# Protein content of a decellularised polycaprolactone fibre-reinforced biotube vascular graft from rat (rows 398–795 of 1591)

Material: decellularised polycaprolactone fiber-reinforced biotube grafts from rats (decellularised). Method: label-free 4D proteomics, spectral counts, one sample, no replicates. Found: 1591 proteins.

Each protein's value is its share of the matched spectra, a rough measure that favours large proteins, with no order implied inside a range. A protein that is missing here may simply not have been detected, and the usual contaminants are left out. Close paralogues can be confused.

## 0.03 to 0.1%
- AABR07021955.1 – Delta(14)-sterol reductase LBR
- Abcc3 – ATP-binding cassette sub-family C member 3
- Abce1 – ATP-binding cassette sub-family E member 1
- Abcg3l2 – ATP-binding cassette, subfamily G (WHITE), member 3-like 3
- Abhd16a – Phosphatidylserine lipase ABHD16A
- Abi3bp – ABI family member 3 binding protein
- Acad9 – Complex I assembly factor ACAD9, mitochondrial
- Acadvl – Very long-chain specific acyl-CoA dehydrogenase, mitochondrial
- Acly – ATP-citrate synthase
- Acta1 – Actin, alpha skeletal muscle
- Actn2 – Actinin alpha 2
- Actr2 – Actin-related protein 2
- Adamtsl4 – ADAMTS-like protein 4
- Agk – Acylglycerol kinase, mitochondrial
- Agpat4 – 1-acyl-sn-glycerol-3-phosphate acyltransferase delta
- Agps – Alkyldihydroxyacetonephosphate synthase, peroxisomal
- Ahcyl1 – S-adenosylhomocysteine hydrolase-like protein 1
- Ahsg – Alpha-2-HS-glycoprotein
- Aifm1 – Apoptosis-inducing factor 1, mitochondrial
- Alcam – CD166 antigen
- Ano10 – Anoctamin
- Anxa7 – Annexin
- Ap2a1 – AP-2 complex subunit alpha
- Ap3b1 – AP-3 complex subunit beta
- Ap3m1 – AP-3 complex subunit mu-1
- Apoa1 – Apolipoprotein A-I
- Apoa4 – Apolipoprotein A-IV
- Arcn1 – Coatomer subunit delta
- Arf6 – ADP-ribosylation factor 6
- Arl6ip5 – PRA1 family protein 3
- Arpc1b – Actin-related protein 2/3 complex subunit 1B
- Arpc2 – Actin-related protein 2/3 complex subunit 2
- Arpc4 – Actin related protein 2/3 complex, subunit 4
- Ass1 – Argininosuccinate synthase
- Atad3a – ATPase family AAA domain-containing protein 3A
- Atp2b4 – Plasma membrane calcium-transporting ATPase 4
- Atp5me – ATP synthase F(0) complex subunit e, mitochondrial
- Atp5mf – ATP synthase F(0) complex subunit f, mitochondrial
- Atp5pf – ATP synthase peripheral stalk subunit F6, mitochondrial
- Atp5po – ATP synthase peripheral stalk subunit OSCP, mitochondrial
- Atp6v0d1 – ATPase H+ transporting V0 subunit D1
- Atp6v0d2 – V-type proton ATPase subunit d 2
- Atp6v1c1 – V-type proton ATPase subunit C 1
- Atp6v1e1 – V-type proton ATPase subunit E 1
- B2m – Beta-2-microglobulin
- Banf1 – Barrier-to-autointegration factor
- Bcam – Basal cell adhesion molecule
- Bst1 – ADP-ribosyl cyclase/cyclic ADP-ribose hydrolase 2
- C1qa – Complement C1q subcomponent subunit A
- C1qb – Complement C1q subcomponent subunit B
- C1r – Complement C1r subcomponent
- C1s – Complement C1s subcomponent
- C2.1 – Prelamin-A/C
- C4 – Complement C4
- C7 – Complement component C7
- C9 – Complement component C9
- Ca3 – Carbonic anhydrase 3
- Cap1 – Adenylyl cyclase-associated protein 1
- Capn2 – Calpain-2 catalytic subunit
- Capzb – F-actin-capping protein subunit beta
- Cav2 – Caveolin-2
- Cavin1 – Caveolae-associated protein 1
- Cct2 – T-complex protein 1 subunit beta
- Cct3 – T-complex protein 1 subunit gamma
- Cct5 – T-complex protein 1 subunit epsilon
- Cct8 – T-complex protein 1 subunit theta
- Cd180 – CD180 molecule
- Cd48 – CD48 antigen
- Cd9 – CD9 antigen
- Cdc42bpb – Serine/threonine-protein kinase MRCK beta
- Cdh13 – Cadherin-13
- Cdipt – CDP-diacylglycerol--inositol 3-phosphatidyltransferase
- Cfl1 – Cofilin-1
- Chmp4b – Charged multivesicular body protein 4B
- Cilp – Cartilage intermediate layer protein
- Cisd1 – CDGSH iron-sulfur domain-containing protein 1
- Cisd2 – CDGSH iron-sulfur domain-containing protein 2
- Ckb – Creatine kinase B-type
- Clic1 – Chloride intracellular channel protein 1
- Cma1 – Chymase
- Col11a1 – Collagen alpha-1(XI) chain
- Col12a1 – Collagen alpha-1(XII) chain
- Copb2 – Coatomer subunit beta'
- Coro1c – Coronin
- Cotl1 – Coactosin-like protein
- Cox6a1 – Cytochrome c oxidase subunit 6A1, mitochondrial
- Cox6c2 – Cytochrome c oxidase subunit 6C-2
- Cpne2 – Copine-2
- Cpxm1 – Carboxypeptidase X (M14 family), member 1
- Cse1l – Exportin-2
- Csnk2a1 – Casein kinase II subunit alpha
- Csrp1 – Cysteine and glycine-rich protein 1
- Ctnnd1 – Catenin delta 1
- Cyb5r1 – NADH-cytochrome b5 reductase 1
- Cyc1 – Cytochrome c-1
- Dad1 – Dolichyl-diphosphooligosaccharide--protein glycosyltransferase subunit DAD1
- Dars1 – Aspartate--tRNA ligase, cytoplasmic
- Ddx1 – ATP-dependent RNA helicase DDX1
- Ddx17 – RNA helicase
- Ddx39b – Spliceosome RNA helicase Ddx39b
- Dhx15 – RNA helicase
- Dlst – Dihydrolipoyllysine-residue succinyltransferase component of 2-oxoglutarate dehydrogenase complex, mitochondrial
- Dock1 – Dedicator of cyto-kinesis 1
- Dpy19l1 – Protein C-mannosyl-transferase DPY19L1
- Dpysl3 – Dihydropyrimidinase-related protein 3
- Dtx3l – E3 ubiquitin-protein ligase
- Eef1g – Elongation factor 1-gamma
- Efemp1 – EGF-containing fibulin-like extracellular matrix protein 1
- Efr3a – EFR3 homolog A
- Eftud2 – 116 kDa U5 small nuclear ribonucleoprotein component
- Eif2s1 – Eukaryotic translation initiation factor 2 subunit 1
- Eif2s3 – Eukaryotic translation initiation factor 2 subunit 3, X-linked
- Eif3c – Eukaryotic translation initiation factor 3 subunit C
- Eif3e – Eukaryotic translation initiation factor 3 subunit E
- Eif4a3 – Eukaryotic initiation factor 4A-III
- Eif4g1 – Eukaryotic translation initiation factor 4 gamma 1
- Emc3 – ER membrane protein complex subunit 3
- Enpep – Glutamyl aminopeptidase
- Enpp1 – Ectonucleotide pyrophosphatase/phosphodiesterase family member 1
- Entpd1 – Ectonucleoside triphosphate diphosphohydrolase 1
- Epb41l2 – Erythrocyte membrane protein band 4.1-like 2
- Epb42 – Protein 4.2
- Ezr – Ezrin
- F2 – Prothrombin
- Fabp4 – Fatty acid-binding protein, adipocyte
- Fam120a – Family with sequence similarity 120 member A
- Farp1 – FERM, ARHGEF and pleckstrin domain-containing protein 1
- Fcgr1a – High affinity immunoglobulin gamma Fc receptor I
- Fermt2 – FERM domain containing kindlin 2
- Fhl1 – Four and a half LIM domains protein 1
- Fndc3b – Fibronectin type III domain containing 3B
- Folr2 – Folate receptor 2 (Fetal) (Predicted), isoform CRA_a
- Fth1-ps5 – Ferritin
- Ftl1 – Ferritin light chain 1
- G6pdx – Glucose-6-phosphate 1-dehydrogenase
- Galnt2 – Polypeptide N-acetylgalactosaminyltransferase
- Gbp2 – Guanylate-binding protein 2
- Gda – Guanine deaminase
- Gfpt1 – Glutamine--fructose-6-phosphate aminotransferase [isomerizing] 1
- Gfpt2 – Glutamine--fructose-6-phosphate aminotransferase [isomerizing] 2
- Glipr2 – Golgi-associated plant pathogenesis-related protein 1
- Glul – Glutamine synthetase
- Gna13 – Guanine nucleotide-binding protein subunit alpha-13
- Gnas – Guanine nucleotide-binding protein G(s) subunit alpha isoforms short
- Gnb1 – Guanine nucleotide-binding protein G(I)/G(S)/G(T) subunit beta-1
- Gpd2 – Glycerol-3-phosphate dehydrogenase, mitochondrial
- Gpx1 – Glutathione peroxidase 1
- Gpx7 – Glutathione peroxidase
- H1-5 – Histone H1.5
- H3c13 – Histone H3
- Hadhb – Trifunctional enzyme subunit beta, mitochondrial
- Hk1 – Hexokinase-1
- Hm13 – MCTS family member 2
- Hnrnpf – Heterogeneous nuclear ribonucleoprotein F
- Hnrnpu – Heterogeneous nuclear ribonucleoprotein U
- Hnrnpul2 – Heterogeneous nuclear ribonucleoprotein U-like protein 2
- Hpx – Hemopexin
- Hrg – Histidine-rich glycoprotein
- Hsd17b4 – Peroxisomal multifunctional enzyme type 2
- Hspa5 – Endoplasmic reticulum chaperone BiP
- Hvcn1 – Voltage-gated hydrogen channel 1
- Iars1 – Isoleucine--tRNA ligase, cytoplasmic
- ifitm3 – Interferon-induced transmembrane protein 3
- Igh-1a – Ig gamma-2B chain C region
- Igtp – Ac2-233
- Ilvbl – 2-hydroxyacyl-CoA lyase 2
- Ipo7 – Importin 7 (Predicted), isoform CRA_c
- Itgb3 – Integrin beta-3
- Itih3 – Inter-alpha-trypsin inhibitor heavy chain H3
- Itih4 – Inter alpha-trypsin inhibitor, heavy chain 4
- Itih5 – Inter-alpha-trypsin inhibitor heavy chain 5
- Kcnab2 – Voltage-gated potassium channel subunit beta-2
- Lama2 – Laminin subunit alpha 2
- Lamp1 – Lysosome-associated membrane glycoprotein 1
- Lgals1 – Galectin-1
- Lmf2 – Lipase maturation factor 2
- Lnpep – Leucyl-cystinyl aminopeptidase
- Lox – Protein-lysine 6-oxidase
- Lpcat3 – Lysophospholipid acyltransferase 5
- Lpl – Lipoprotein lipase
- Lrrc15 – Leucine-rich repeat-containing protein 15
- Lrrc17 – Leucine-rich repeat-containing protein 17
- Macf1 – Microtubule-actin cross-linking factor 1
- Mars1 – Methionine--tRNA ligase, cytoplasmic
- Mcam – Cell surface glycoprotein MUC18
- Mdh2 – Malate dehydrogenase, mitochondrial
- Mfge8 – Lactadherin
- Mlec – Malectin
- Mmp14 – Matrix metalloproteinase-14
- Mpc2 – Mitochondrial pyruvate carrier 2
- Mrc2 – C-type mannose receptor 2
- Mtarc2 – Mitochondrial amidoxime reducing component 2
- Myadm – Myeloid-associated differentiation marker
- Mybbp1a – Myb-binding protein 1A
- Myh2 – Myosin-2
- Myo1f – Myosin IF
- Myom2 – Myomesin 2
- Napa – Alpha-soluble NSF attachment protein
- Nceh1 – Neutral cholesterol ester hydrolase 1
- Nckap1l – NCK associated protein 1 like
- Ncl – Nucleolin
- Ndrg1 – Protein NDRG1
- Ndufa9 – NADH dehydrogenase [ubiquinone] 1 alpha subcomplex subunit 9, mitochondrial
- Ndufb10 – NADH dehydrogenase [ubiquinone] 1 beta subcomplex subunit 10
- Ndufb11 – NADH dehydrogenase [ubiquinone] 1 beta subcomplex subunit 11, mitochondrial
- Ndufb7 – NADH dehydrogenase [ubiquinone] 1 beta subcomplex subunit 7
- Ndufb8 – NADH dehydrogenase [ubiquinone] 1 beta subcomplex subunit 8, mitochondrial
- Ndufs3 – NADH dehydrogenase [ubiquinone] iron-sulfur protein 3, mitochondrial
- Ndufv2 – NADH dehydrogenase [ubiquinone] flavoprotein 2, mitochondrial
- Nono – Non-POU domain-containing octamer-binding protein
- Nrp1 – Neuropilin-1
- Numa1 – Nuclear mitotic apparatus protein 1
- Nup155 – Nuclear pore complex protein Nup155
- Olfml1 – Olfactomedin-like protein 1
- Osbpl8 – Oxysterol-binding protein
- P01835 – Ig kappa chain C region, B allele
- P2rx4 – P2X purinoceptor 4
- P56571 – ES1 protein homolog, mitochondrial
- Paics – Bifunctional phosphoribosylaminoimidazole carboxylase/phosphoribosylaminoimidazole succinocarboxamide synthetase
- Parp1 – Poly [ADP-ribose] polymerase 1
- Parp14 – Poly [ADP-ribose] polymerase
- Parp9 – Poly (ADP-ribose) polymerase family, member 9
- Pcbp1 – Poly(rC) binding protein 1
- Pdcd6ip – Programmed cell death 6-interacting protein
- Pdia4 – Protein disulfide-isomerase A4
- Pdlim5 – PDZ and LIM domain protein 5
- Pdlim7 – PDZ and LIM domain protein 7
- Pfkl – ATP-dependent 6-phosphofructokinase, liver type
- Pgk1 – Phosphoglycerate kinase 1
- Pi4ka – Phosphatidylinositol 4-kinase alpha
- Piezo1 – Piezo-type mechanosensitive ion channel component 1
- Pld3 – 5'-3' exonuclease PLD3
- Plod3 – Multifunctional procollagen lysine hydroxylase and glycosyltransferase LH3
- Plvap – Plasmalemma vesicle-associated protein
- Podn – Podocan
- Polr2b – DNA-directed RNA polymerase subunit beta
- Pon2 – Serum paraoxonase/arylesterase 2
- Prdx5 – Peroxiredoxin-5, mitochondrial
- Prkacb – cAMP-dependent protein kinase catalytic subunit beta
- Prkcb – Protein kinase C beta type
- Prkcd – Protein kinase C delta type
- Psmd1 – 26S proteasome non-ATPase regulatory subunit 1
- Psmd2 – 26S proteasome non-ATPase regulatory subunit 2
- Psmd3 – 26S proteasome non-ATPase regulatory subunit 3
- Ptbp1 – Polypyrimidine tract-binding protein 1
- Ptk7 – Inactive tyrosine-protein kinase 7
- Pygl – Glycogen phosphorylase, liver form
- Qars1 – Glutamine--tRNA ligase
- Rab11b – Ras-related protein Rab-11B
- Rab14 – Ras-related protein Rab-14
- Rab1b – Ras-related protein Rab-1B
- Rab7b – Rab7b, member RAS oncogene family
- Raly – RALY heterogeneous nuclear ribonucleoprotein
- Rap1a – Ras-related protein Rap-1A
- Rap2b – Ras-related protein Rap-2b
- Rars1 – Arginine--tRNA ligase, cytoplasmic
- ratASCT2 – Amino acid transporter
- Rcc2 – Protein RCC2
- rCG_19928 – RCG19928
- rCG_39552 – Spondin-1
- rCG_47063 – RCG47063
- rCG_47614 – 26 kDa cell surface protein TAPA-1
- rCG_52552 – Integrin beta
- rCG_63044 – RCG63044
- Rhoc – Ras homolog family member C
- Rhog – Rho-related GTP-binding protein RhoG
- Rhot1 – Mitochondrial Rho GTPase
- Rnase3 – Eosinophil cationic protein
- Rnf213 – Ring finger protein 213
- Rpl10a – Large ribosomal subunit protein uL1
- Rpl11 – Large ribosomal subunit protein uL5
- Rpl12 – Large ribosomal subunit protein uL11
- Rpl14 – Large ribosomal subunit protein eL14
- Rpl15 – Large ribosomal subunit protein eL15
- Rpl23a – Large ribosomal subunit protein uL23
- Rpl24 – Large ribosomal subunit protein eL24
- Rpl26 – Large ribosomal subunit protein uL24
- Rpl27a – Large ribosomal subunit protein uL15
- Rpl32 – Large ribosomal subunit protein eL32
- Rpl36 – Large ribosomal subunit protein eL36
- Rpl37a – Large ribosomal subunit protein eL43
- Rplp0 – Large ribosomal subunit protein uL10
- Rps12l4 – 40S ribosomal protein S12
- Rps14 – Small ribosomal subunit protein uS11
- Rps17 – Small ribosomal subunit protein eS17
- Rps18 – Small ribosomal subunit protein uS13
- Rps19 – Small ribosomal subunit protein eS19
- Rps20 – Small ribosomal subunit protein uS10
- Rps25 – Small ribosomal subunit protein eS25
- Rps6ka3 – Ribosomal protein S6 kinase
- Rras – Ras-related protein R-Ras
- RT1-Bu alpha – MHC class II antigen
- RT1-Bu beta – MHC class II antigen
- RT1.Alu – Major histocompatibility complex class I
- RT1.D(u) – Class II MHC RT1.D(U) beta chain
- Rtcb – RNA-splicing ligase RtcB homolog
- Rtn4 – Reticulon-4
- Samhd1 – Deoxynucleoside triphosphate triphosphohydrolase SAMHD1
- Scara5 – Scavenger receptor class A member 5
- Scarb2 – Lysosome membrane protein 2
- Sdhc – Succinate dehydrogenase cytochrome b560 subunit, mitochondrial
- Sec23a – Protein transport protein SEC23
- Sec24b – SEC24 homolog B, COPII coat complex component
- Sec31a – Protein transport protein Sec31A
- Sec61a1 – Protein transport protein Sec61 subunit alpha isoform 1
- Sept9 – Septin-9
- Septin11 – Septin-11
- Septin7 – Septin-7
- Serpina3n – Serine protease inhibitor A3N
- Sfxn1 – Sideroflexin-1
- Slc25a1 – Tricarboxylate transport protein, mitochondrial
- Slc25a11 – Mitochondrial 2-oxoglutarate/malate carrier protein
- Slc25a20 – Mitochondrial carnitine/acylcarnitine carrier protein
- Slc28a2 – Sodium/nucleoside cotransporter 2
- Slc30a1 – Proton-coupled zinc antiporter SLC30A1
- Slc3a2 – Amino acid transporter heavy chain SLC3A2
- Smc1a – Structural maintenance of chromosomes protein 1A
- Smc3 – Structural maintenance of chromosomes protein 3
- Snap23 – Synaptosomal-associated protein 23
- Spta1 – Spectrin alpha chain, erythrocytic 1
- Sqor – Sulfide:quinone oxidoreductase, mitochondrial
- Srprb – Signal recognition particle receptor subunit beta
- Srsf1 – Serine/arginine-rich splicing factor 1
- Ssr4 – Translocon-associated protein subunit delta
- Stab1 – Stabilin 1
- Stat1 – Signal transducer and activator of transcription 1
- Stat3 – Signal transducer and activator of transcription 3
- Steap3 – Metalloreductase STEAP3
- Steap4 – Metalloreductase STEAP4
- Stoml2 – Stomatin-like protein 2, mitochondrial
- Stt3b – dolichyl-diphosphooligosaccharide--protein glycotransferase
- Sucla2 – Succinate--CoA ligase
- Sun1 – Sad1 and UNC84 domain containing 1
- Syk – Tyrosine-protein kinase SYK
- Tagln2 – Transgelin-2
- Taldo1 – Transaldolase
- Tap1 – Antigen peptide transporter 1
- Tardbp – TAR DNA-binding protein 43
- Tcp1 – T-complex protein 1 subunit alpha
- Tep1 – Telomerase protein component 1
- Thbs1 – Thrombospondin-1
- Thy1 – Thy-1 membrane glycoprotein
- Tln2 – Talin 2
- Tm9sf4 – Transmembrane 9 superfamily member 4
- Tmed2 – Transmembrane emp24 domain-containing protein 2
- Tmed3 – Transmembrane emp24 domain-containing protein 3
- Tmed7 – Transmembrane emp24 domain-containing protein 7
- Tmem33 – Transmembrane protein 33
- Tmod3 – Tropomodulin 3
- Tnpo1 – Transportin-1
- Tns3 – Tensin 3
- Tor1aip1 – Torsin-1A-interacting protein 1
- Tpi1 – Triosephosphate isomerase
- Tram1 – Translocating chain-associated membrane protein 1
- Tubb4b – Tubulin beta-4B chain
- Tufm – Elongation factor Tu, mitochondrial
- U2af2 – Splicing factor U2AF subunit
- Uggt1 – UDP-glucose:glycoprotein glucosyltransferase 1
- Ugt1a7c – glucuronosyltransferase
- Uqcrc1 – Cytochrome b-c1 complex subunit 1, mitochondrial
- Usp9x – ubiquitinyl hydrolase 1
- Vcam1 – Vascular cell adhesion protein 1
- Wars1 – Tryptophan--tRNA ligase, cytoplasmic
- Wdr1 – WD repeat-containing protein 1
- Wfs1 – Wolframin ER transmembrane glycoprotein
- Wls – Protein wntless homolog
- Xdh – Xanthine dehydrogenase/oxidase
- Xpo1 – Exportin-1
- Ybx1 – Y-box-binding protein 1

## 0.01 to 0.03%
- Arhgdia – Rho GDP-dissociation inhibitor 1
- Arpc5 – Actin-related protein 2/3 complex subunit 5
- Atp6ap1 – V-type proton ATPase subunit S1
- Capg – Macrophage-capping protein
- Cd59 – CD59 glycoprotein
- Clec2d11 – C-type lectin domain family 2 member D11
- Col4a1 – Collagen type IV alpha 1 chain
- Cox7a2 – Cytochrome c oxidase subunit 7A2, mitochondrial
- Dnajc11 – DnaJ homolog subfamily C member 11
- Eif5a – Eukaryotic translation initiation factor 5A-1
- Erlin1 – Erlin-1
- Gja1 – Gap junction alpha-1 protein
- H1-1 – Histone H1.1
- Hnrnpa1 – Heterogeneous nuclear ribonucleoprotein A1
- Hsd17b12 – Very-long-chain 3-oxoacyl-CoA reductase
- Naca – Nascent polypeptide associated complex subunit alpha
- Nipsnap2 – Glioblastoma amplified sequence
- Parva – Alpha-parvin
- Pkm – Pyruvate kinase PKM
- Plek – Pleckstrin
- Preb – Guanine nucleotide-exchange factor SEC12
- Rab21 – Ras-related protein Rab-21
- Rpl30 – Large ribosomal subunit protein eL30
- Rpl31 – Large ribosomal subunit protein eL31
- Rpl35a – Large ribosomal subunit protein eL33
- Sec22b – Vesicle-trafficking protein SEC22b
- Ssr1 – Translocon-associated protein subunit alpha
- Tfg – RCG52996, isoform CRA_a
- Tmed5 – Transmembrane emp24 domain-containing protein 5